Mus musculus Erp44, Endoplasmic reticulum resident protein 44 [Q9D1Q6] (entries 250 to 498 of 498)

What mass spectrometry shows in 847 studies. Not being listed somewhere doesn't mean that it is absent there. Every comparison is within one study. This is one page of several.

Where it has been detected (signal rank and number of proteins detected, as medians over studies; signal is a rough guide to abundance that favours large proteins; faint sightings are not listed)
  left ventricle — no. 1300 of 4800 (5 studies, 1200 to 1800)
  spinal cord — no. 1100 of 3300 (5 studies, 670 to 1500)
  RIL-175 cells — no. 810 of 1900 (1 study)
  cortical neurons (Mus musculus with West Nile virus) — no. 1300 of 4800 (1 study)
  ileum (Mus musculus with Schistosoma mansoni) — no. 620 of 1100 (1 study)
  abscess interface (Mus musculus with Staphylococcus aureus) — no. 890 of 2200 (1 study)
  back skin — no. 1100 of 3600 (1 study)
  head — no. 1400 of 5800 (1 study)
  preMegE bone marrow progenitors — no. 1200 of 4200 (1 study)
  aortic root — no. 940 of 2400 (1 study)
  triceps brachii muscle — no. 850 of 2000 (1 study)
  small mesenteric artery — no. 630 of 1100 (1 study)
  intestinal villus — no. 620 of 1000 (1 study)
  cerebrospinal fluid — no. 910 of 2200 (3 studies, 790 to 1500)
  Hoxb8-derived neutrophils — no. 1200 of 3900 (1 study)
  skeletal muscle fibers — no. 840 of 1800 (1 study)
  brain — no. 1300 of 4700 (44 studies, middle half 1100 to 1600)
  cortical thymic epithelial cells — no. 1100 of 2900 (1 study)
  muscle stem cells — no. 1500 of 5900 (2 studies, 970 to 2100)
  adipose tissue — no. 1600 of 6500 (1 study)
  retinal progenitor cells — no. 1400 of 4700 (1 study)
  lens — no. 1100 of 3100 (2 studies, 1100 to 1200)
  neural progenitor cells — no. 1400 of 4600 (2 studies)
  cardiomyocytes — no. 1300 of 3900 (2 studies, 810 to 1800)
  retina — no. 1400 of 4500 (10 studies, middle half 1100 to 1600)
  reticulocytes — no. 920 of 2000 (1 study)
  heart left ventricle — no. 1300 of 4200 (5 studies, 960 to 2100)
  embryonic stem cells — no. 1500 of 5000 (25 studies, middle half 1200 to 1900)
  Th2 cells — no. 1800 of 7200 (2 studies, 1300 to 2200)
  peripheral nerve — no. 1100 of 2900 (1 study)
  brainstem — no. 1500 of 5000 (2 studies, 1000 to 1900)
  metaphase II oocytes — no. 840 of 1600 (1 study)
  kidney abscess (Mus musculus with Staphylococcus aureus) — no. 960 of 2100 (1 study)
  AML12 cells — no. 1300 of 4100 (3 studies, 1200 to 1700)
  blastocyst — no. 1400 of 4300 (4 studies, 1300 to 1400)
  spinal cord stem cell cultures — no. 1500 of 4900 (1 study)
  MH22a cells — no. 1700 of 6300 (1 study)
  B16-F10 cells — no. 1800 of 7400 (1 study)
  hypothalamus — no. 1500 of 5000 (8 studies, middle half 1300 to 1900)
  naive CD8+ T cells — no. 1500 of 4700 (2 studies, 1200 to 1800)
  ventral tegmental area — no. 1200 of 3200 (1 study)
  CLU177 cells — no. 1400 of 4100 (1 study)
  muscle satellite cells — no. 1100 of 2700 (1 study)
  gastruloids — no. 1600 of 5000 (1 study)
  back skin dermis — no. 950 of 1900 (1 study)
  tibialis anterior muscle — no. 980 of 2000 (3 studies, 620 to 1200)
  hippocampus — no. 1400 of 4300 (41 studies, middle half 1200 to 1900)
  mammary tumor cells — no. 1200 of 2800 (2 studies, 760 to 1600)
  kidney (Mus musculus with Mouse kidney parvovirus) — no. 1000 of 2100 (1 study)
  pluripotent stem cells — no. 1900 of 7000 (1 study)
  frontal cortex — no. 1600 of 5400 (2 studies, 1600 to 1700)
  cardiac endothelial cells — no. 1000 of 2100 (1 study)
  suprachiasmatic nucleus — no. 880 of 1500 (1 study)
  muscle-tendon junction — no. 1300 of 3400 (1 study)
  naive CD4+ T cells — no. 1400 of 3800 (3 studies, 1200 to 1600)
  neural retina — no. 1800 of 6200 (2 studies)
  CGR8 cells — no. 1800 of 6000 (1 study)
  cortical GFP-negative cells — no. 1500 of 3900 (2 studies, 740 to 2200)
  aortic arch — no. 1000 of 1900 (2 studies, 580 to 1500)
  LSK hematopoietic stem and progenitor cells — no. 910 of 1500 (1 study)
  induced regulatory T cells — no. 1500 of 3800 (1 study)
  cultured hippocampal neurons — no. 1600 of 4400 (1 study)
  ear dermis — no. 1100 of 2000 (1 study)
  thalamus — no. 2300 of 8800 (1 study)
  splenic CD4+ T cells — no. 990 of 1700 (1 study)
  heart — no. 1500 of 3700 (29 studies, middle half 1200 to 1800)
  embryo — no. 1800 of 5400 (2 studies, 1200 to 2300)
  kidney cortex — no. 1000 of 1700 (2 studies, 900 to 1100)
  midbrain — no. 1800 of 5100 (1 study)
  cancer-associated fibroblasts — no. 1900 of 5500 (1 study)
  brown adipose tissue — no. 1800 of 4700 (7 studies, 1300 to 2700)
  prefrontal cortex — no. 2000 of 5600 (4 studies, 1200 to 2600)
  fetal liver HSPCs — no. 1600 of 3800 (1 study)
  striatum — no. 2000 of 5700 (7 studies, 1600 to 2300)
  olfactory bulb — no. 1600 of 3600 (3 studies, 930 to 1800)
  Hoxb8-FL cells — no. 1400 of 2600 (1 study)
  nucleus accumbens — no. 1600 of 3600 (2 studies, 1200 to 2100)
  Pfa1 embryonic fibroblasts — no. 1200 of 1900 (1 study)
  lung tumor-derived cells — no. 1200 of 1800 (1 study)
  corpus callosum — no. 2000 of 5100 (2 studies, 1800 to 2200)
  RAW264.7 cells (Mus musculus with Streptococcus suis) — no. 1500 of 2800 (1 study)
  1-cell embryo — no. 1500 of 2500 (1 study)
  pancreatic ductal adenocarcinoma xenograft (Homo sapiens with Mus musculus) — no. 1500 of 2800 (1 study)
  CT26 cells — no. 1400 of 2100 (1 study)
  heart infarct border zone — no. 1600 of 2900 (1 study)
  MII oocytes — no. 2200 of 5200 (3 studies, 950 to 3100)
  activated T cells — no. 1500 of 2300 (1 study)
  motor cortex — no. 1400 of 2100 (1 study)
  medial prefrontal cortex — no. 1500 of 2400 (1 study)
  dentate gyrus — no. 2000 of 3800 (2 studies, 1100 to 2800)
  blood myeloid cells — no. 2600 of 6000 (1 study)
  late 1-cell embryo — no. 3500 of 5200 (2 studies, 3300 to 3700)

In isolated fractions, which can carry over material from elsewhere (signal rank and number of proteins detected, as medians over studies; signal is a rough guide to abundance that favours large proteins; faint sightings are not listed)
  dental epithelium, nucleus — no. 74 of 2000 (1 study)
  lung, extracellular vesicles — no. 110 of 2600 (1 study)
  placenta, extracellular vesicles — no. 89 of 1200 (1 study)
  brain and spinal cord, myelin — no. 180 of 4400 (1 study)
  mesothelial cells, membranes — no. 260 of 6000 (1 study)
  M1 myeloid leukemia cells, cell surface — no. 110 of 990 (1 study)
  COPI vesicles — no. 90 of 560 (1 study)
  9091 pancreatic cancer cells, culture medium — no. 200 of 2700 (1 study)
  small intestinal epithelial cells, membranes — no. 330 of 6400 (1 study)
  bone marrow-derived dendritic cells, phagosomes — no. 200 of 2300 (1 study)
  adipocytes, extracellular vesicles — no. 190 of 1800 (1 study)
  embryonic fibroblasts, membranes — no. 290 of 3700 (1 study)
  bone marrow, membranes — no. 440 of 8500 (1 study)
  dental epithelium, cytoplasm — no. 150 of 790 (1 study)
  RAW264.7 cells, extracellular vesicles — no. 170 of 930 (1 study)
  Engelbreth-Holm-Swarm sarcoma, extracellular matrix — no. 240 of 1600 (1 study)
  primary hepatocytes, insoluble fraction — no. 290 of 2200 (1 study)
  Matrigel, extracellular matrix — no. 140 of 460 (1 study)
  brain microvessels, microvascular fragments — no. 630 of 9100 (1 study)
  cancer-associated fibroblasts, culture medium — no. 400 of 3400 (1 study)
  brain, extracellular vesicles — no. 380 of 2900 (2 studies, 360 to 400)
  embryonic fibroblasts, culture medium — no. 340 of 2300 (2 studies, 270 to 420)
  liver, cytoplasm — no. 670 of 6600 (1 study)
  primary hepatocytes, culture medium — no. 440 of 2900 (1 study)
  lung, nuclear extract — no. 720 of 7400 (1 study)
  tail tendon, soluble fraction — no. 420 of 2600 (1 study)
  kidney, nuclear extract — no. 740 of 7200 (1 study)
  pancreas, soluble fraction — no. 560 of 4000 (1 study)
  J774 macrophages, light membranes — no. 500 of 3100 (1 study)
  liver, nuclear extract — no. 730 of 6500 (1 study)
  liver, post-nuclear supernatant — no. 570 of 3800 (1 study)
  liver, mitochondria — no. 450 of 2300 (4 studies, 270 to 530)
  bone marrow-derived macrophages, phagosomes — no. 430 of 2100 (1 study)
  hepatic stellate cells, membranes — no. 580 of 3900 (1 study)
  kidney, extracted fraction — no. 450 of 2300 (1 study)
  cortical neuron soma, soma — no. 720 of 5800 (1 study)
  liver, extracellular matrix — no. 500 of 2800 (1 study)
  primary myoblasts, cytoplasm — no. 600 of 3800 (1 study)
  GT1-7 cells, mitochondria — no. 580 of 3400 (1 study)
  GT1-7 cells, light organelle pellet — no. 590 of 3500 (1 study)
  testis, 80S ribosomes — no. 390 of 1300 (1 study)
  splenic dendritic cells, intracellular compartment — no. 410 of 1500 (1 study)
  iKras PDAC cells, RNA-bound proteins (OOPS interface) — no. 530 of 2200 (1 study)
  inferior colliculus, synaptosome-enriched P2 fraction — no. 790 of 4700 (1 study)
  8661 pancreatic cancer cells, culture medium — no. 600 of 2600 (1 study)
  gonadal white adipocytes, culture medium — no. 970 of 6900 (1 study)
  brown adipocytes, mitochondria — no. 680 of 3200 (1 study)
  induced regulatory T cells, cell surface — no. 640 of 2400 (1 study)
  C2C12 cells, cytoplasm — no. 1100 of 6900 (1 study)
  frontal cortex, synaptosomes — no. 750 of 3000 (1 study)
  astrocytes, culture medium — no. 800 of 3400 (1 study)
  skeletal muscle, soluble fraction — no. 780 of 3100 (1 study)
  stem cells, chromatin — no. 920 of 4300 (1 study)
  iKras PDAC cells, OOPS organic phase — no. 750 of 2600 (1 study)
  brain, nucleus — no. 820 of 3100 (1 study)
  hepatic stellate cells, cytosol — no. 820 of 3100 (1 study)
  liver, membranes — no. 900 of 3500 (1 study)
  heart, membranes — no. 1100 of 4900 (1 study)
  brown adipose tissue, mitochondria — no. 1100 of 4300 (1 study)
  hippocampus, synaptosomes — no. 1300 of 5300 (2 studies, 580 to 1900)
  retina, membranes — no. 1100 of 4200 (1 study)
  small intestinal epithelial cells, cytosol — no. 1200 of 4900 (1 study)
  brain, membranes — no. 1200 of 4300 (2 studies, 1200 to 1300)
  mesothelial cells, cytosol — no. 1200 of 4200 (1 study)
  heart left ventricle, soluble fraction — no. 1600 of 5500 (1 study)
  striatum, synaptosomes — no. 2000 of 7800 (1 study)
  cerebral cortex, synaptosomes — no. 2100 of 8100 (1 study)
  cerebral cortex, synaptoneurosomes — no. 2400 of 8600 (1 study)
  cerebral cortex, cytosol — no. 2300 of 8200 (1 study)
  bone marrow, cytoplasm — no. 2300 of 8000 (1 study)

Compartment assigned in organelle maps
  endoplasmic reticulum — kidney, liver, tibialis anterior muscle
  endoplasmic reticulum and golgi apparatus — E14TG2a cells

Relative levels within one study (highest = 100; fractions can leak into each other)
  podocytes 100, glomerular endothelial cells 57, mesangial cells 46
  lung 100, kidney 77, thymus 31, spleen 27
  blastocyst 100, MII oocytes 45, late 2-cell embryo 33, morula 33, down to 8-cell embryo 19
  tendon 100, muscle-tendon junction 44, skeletal muscle 41
  cultured microglia 100, BV-2 cells 60, microglia 32
  liver 100, kidney 67, brain 46
  small intestine 100, liver 87, large intestine 78, stomach 72, down to heart 29
  fractions of 4T1 cells: motile vesicles 100, 2800 g pellet 25, blebbisomes 17, large extracellular vesicles 12, down to small extracellular vesicles 6

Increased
  high-fat diet vs normal chow diet [aorta arch of adult male Ldlr-/- mice]: 1.6× (n=5)
  anti-IgM + anti-CD40 + IL-4 (40 h) vs naive [B cells purified from lymph nodes of adult C57BL/6 mice]: 1.5× (n=3)
  CD3/CD28 activation for 48 h vs non-stimulated, empty vector [primary CD4+ T cells from mice transduced with an empty vector]: 1.5× (n=4)
  CD3/CD28 stimulation for 48 h vs not stimulated, Foxk1 knockout [CD8+ T cells from wild-type mice]: 1.6× (n=4)
  ZNG1 mutant vs wild type, both with Beng50 [cultured mouse cells with mutant ZNG1 vs cultured mouse cells with wild-type ZNG1]: 1.5× (n=4)
  CYLD-deficient vs wild-type, day 3 of reprogramming [mouse embryonic fibroblasts and early iPSC colonies during reprogramming with Yamanaka factors]: 1.8× (n=3)
  8 weeks high-fat diet vs 8 weeks regular chow [epididymal visceral white adipose tissue of mice]: 2× (n=5)
  4 weeks high-fat diet then 4 weeks chow vs 8 weeks regular chow [epididymal visceral white adipose tissue of mice]: 2.4× (n=5)
  96 h vs 0 h [mouse embryonic stem cell-derived gastruloids]: 1.7× (n=3)
  120 h vs 0 h [mouse embryonic stem cell-derived gastruloids]: 1.5× (n=3)
  heterozygous Chchd10 mutant knock-in vs wild type [heart tissue of mice]: 1.8× (n=4)
  AAV wild-type Rbm20 vs PBS, in wild-type mice [hearts of mice]: 1.6× (n=4)
  Rbm20-R636Q homozygous (DCM) vs wild type, both given PBS [hearts of mice]: 1.7× (n=4)
  DEN-induced tumor vs saline-treated liver [mitochondria isolated from liver of adult C3H/HeJ mice]: 1.9× (n=8)
  DEN-induced tumor vs nontumor tissue of DEN-treated mice [mitochondria isolated from liver of adult C3H/HeJ mice]: 1.9× (n=9)
  hepatocyte-specific Atg7 knockout vs control [cytoplasmic fraction of livers from 3-month-old C57BL/6 mice]: 1.6×
  IgE and IL-4 vs untreated [cultured primary mouse mast cells]: 1.9× (n=4)
  IgE and IL-33 vs untreated [cultured primary mouse mast cells]: 1.6× (n=4)
  IL-4 and IL-33 vs untreated [cultured primary mouse mast cells]: 2.9× (n=4)
  IgE, IL-4 and IL-33 vs untreated [cultured primary mouse mast cells]: 2.8× (n=4)
  day 21 vs day 7 of osteogenic differentiation [matrix vesicles isolated from extracellular matrix of MC3T3-E1 mouse osteoblast cultures]: 1.9× (n=3)
  beta-cell Atg7 knockout vs littermate control [islets of Langerhans from young adult mice]: 1.4× (n=3)
  Ube2h conditional knockout (Vav1-Cre) vs wild type [sorted blood reticulocytes of mice]: 1.3× (n=3)
  zygotene vs leptotene spermatocytes [sorted male germ cells from mouse testis]: 1.6× (n=3)
  activated (CD11a-positive) vs control (CD11a-negative) CD4+ T cells, in P2rx7 knockout mice [flow-sorted splenic CD4+ T cells from Plasmodium chabaudi-infected mice at day 6 of infection]: 2.2× (n=3)
  smooth muscle-specific LRP1 knockout vs wild type [superior mesenteric artery of 14-week-old mice]: 2× (n=4)
  female vs male, in aged mice [tear fluid of C57BL/6 mice]: 2.9× (n=9)

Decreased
  trametinib plus nintedanib (3 days) vs untreated [secreted proteins in concentrated culture supernatant of mouse 9091 pancreatic cancer cells]: 7.2× (n=3)
  trametinib plus nintedanib (7 days) vs untreated [secreted proteins in concentrated culture supernatant of mouse 9091 pancreatic cancer cells]: 4.4× (n=3)
  blastocyst vs full-grown oocyte [blastocysts from C57BL/6J female x PWK/PhJ male mice, cultured in vitro from 8-cell embryos vs full-grown oocytes of C57BL/6J female mice]: 1.6× (n=2)
  germ-free vs conventional microbiota [cecum of adult female C57BL/6J mice]: 1.6× (n=7)
  day 3 vs day 0 of reprogramming, wild-type [mouse embryonic fibroblasts and early iPSC colonies during reprogramming with Yamanaka factors]: 1.8× (n=3)
  day 3 vs day 0 of reprogramming, CYLD-deficient [mouse embryonic fibroblasts and early iPSC colonies during reprogramming with Yamanaka factors]: 1.6× (n=3)
  untreated culture for 12 h vs 0 h [cultured early preimplantation embryos of mice]: 3.5× (n=2)
  24 h of epiblast-like cell induction vs untreated [mouse embryonic stem cells (E14TG2a) differentiated towards epiblast-like cells]: 1.5× (n=4)
  48 h of epiblast-like cell induction vs untreated [mouse embryonic stem cells (E14TG2a) differentiated towards epiblast-like cells]: 1.7× (n=4)
  72 h of epiblast-like cell induction vs untreated [mouse embryonic stem cells (E14TG2a) differentiated towards epiblast-like cells]: 1.6× (n=4)
  COX10 knockout vs wild type [gastrocnemius muscle of adult male mice]: 1.8× (n=3)
  MC38 liver metastases vs intact liver [decellularized and ECM-enriched liver of C57BL/6 mice]: 2× (n=4)
  liver-specific Lonp1 knockout vs wild type [liver of mice]: 1.8× (n=3)
  32 °C vs 37 °C, both in 350 mOsm/l medium [quiescent primary lung fibroblasts from mice, grown to confluence in culture]: 1.4× (n=2)
  24 h 2D culture of primary hepatocytes vs whole liver [primary hepatocytes isolated from liver of adult male C57BL/6NTac mice and 2D-cultured vs liver of adult male C57BL/6NTac mice]: 1.6× (n=8)
  IFN-γ activation vs resting [phagosomes isolated from RAW264.7 mouse macrophages]: 1.6× (n=3)

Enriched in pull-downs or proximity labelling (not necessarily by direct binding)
  SMNDC1 pull-down vs control pull-down [beta-TC3 mouse pancreatic beta cells]: quantified only in SMNDC1 IP (n=2)
  TurboID pull-down vs general negative control [TurboID streptavidin pull-downs from mouse embryonic fibroblast cells]: 2.7× (n=5)
  BirA*-LSD1 pull-down vs BirA*-NLS, retinoic acid for 24 h [streptavidin pull-downs from mouse embryonic stem cells stably expressing BirA* fusion proteins]: 2.7× (n=4)
  EU-labelled vs no-EU control, 6 h of NANOG degradation [EU-RNA click-chemistry pull-downs from mouse embryonic stem cells]: quantified only in EU 6 h (n=3)
  anti-Z-AAT immunoprecipitation in PiZ mice vs in wild-type mice [anti-human alpha-1 antitrypsin immunoprecipitates from livers of male C57BL/6J mice]: 3.1× (n=4)
  B2 SINE 5' fragment RNA pull-down vs biotin-only pull-down [sciatic nerve axoplasm of mice, pulled down with biotinylated RNA]: 2.8× (n=3)
  B2 SINE 3' fragment RNA pull-down vs biotin-only pull-down [sciatic nerve axoplasm of mice, pulled down with biotinylated RNA]: 2.3× (n=3)
  Anxa1-Cre APEX2 pull-down vs Cre-negative control, Lrrk2 G2019S vehicle [streptavidin pull-downs of APEX2-biotinylated proteins from the striatum of adult mice with Anxa1-Cre-targeted dopamine axons]: 13× (n=3)

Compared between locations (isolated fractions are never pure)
  MoVes vs small EVs [extracellular vesicles from mouse 4T1 breast cancer cells]: 18× higher (n=3)
  MoVes vs large EVs [extracellular vesicles from mouse 4T1 breast cancer cells]: 7.3× higher (n=3)
  brain capillary fraction vs whole brain lysate [Mus musculus]: 1.7× higher (n=4)
  isolated brain endothelial cells vs full brain tissue [Mus musculus]: 2.6× higher (n=4)
  secretory progenitors and deep crypt secretory cells vs stem cells [Mus musculus]: 1.9× higher (n=3)
  GFP-positive interneurons vs GFP-negative cells, both from sham mice [Mus musculus]: 2.5× higher (n=6)
  dorsal spinal cord vs dorsal root ganglia [Mus musculus]: 1.7× higher (n=6)
  crypt region (Paneth cell-enriched) vs smooth muscle [laser-capture microdissected regions of mouse small intestine]: 5.7× higher (n=3)
  kidney vs brain [Mus musculus]: 1.4× higher (n=2)
  left atrium vs left ventricle [heart tissue of mice]: 1.8× higher (n=3)
  liver vs brain [Mus musculus]: 1.4× higher (n=2)
  pericentric heterochromatin vs whole nuclei, liver [Mus musculus liver]: quantified only in liver nuclei (n=3)
  liver vs brain [Mus musculus]: 2.1× higher (n=2)
  pDC vs cDC2 [Mus musculus]: 1.6× higher (n=4)
  podocytes vs endothelial cells [Mus musculus]: 1.5× higher (n=5)
  epithelial cell-enriched fraction vs whole jejunum tissue [Mus musculus]: 1.7× higher (n=9)
  TIS vs parental cell lysate [Mus musculus T-cell blasts]: 1.8× lower (n=3)
  tendon vs central muscle [soleus muscle of mice, dissected into parts]: 2.4× higher (n=4)
  tendon vs muscle-tendon junction [soleus muscle of mice, dissected into parts]: 2.2× higher (n=4)

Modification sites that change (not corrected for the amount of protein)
  S380 O-GalNAc glycosylation (Q9D1Q6): Galnt3 knockout vs wild type [submandibular gland of six-month-old female mice]: 1.5× lower (n=2)
  S380 O-GalNAc glycosylation (Q9D1Q6): Galnt3 knockout vs wild type [submandibular gland of six-month-old male mice]: 1.5× lower (n=2)
  S381 O-GalNAc glycosylation (Q9D1Q6): Galnt3 knockout vs wild type [submandibular gland of six-month-old female mice]: 21× lower (n=2)
  S381 O-GalNAc glycosylation (Q9D1Q6): Galnt3 knockout vs wild type [submandibular gland of six-month-old male mice]: 6.2× lower (n=2)
  T367 O-GalNAc glycosylation (Q9D1Q6): Galnt3 knockout vs wild type [submandibular gland of six-month-old female mice]: 2.6× lower (n=2)
  T369 O-GalNAc glycosylation (Q9D1Q6): Galnt3 knockout vs wild type [submandibular gland of six-month-old female mice]: 1.3× higher (n=2)
  T369 O-GalNAc glycosylation (Q9D1Q6): Galnt3 knockout vs wild type [submandibular gland of six-month-old male mice]: 1.4× higher (n=2)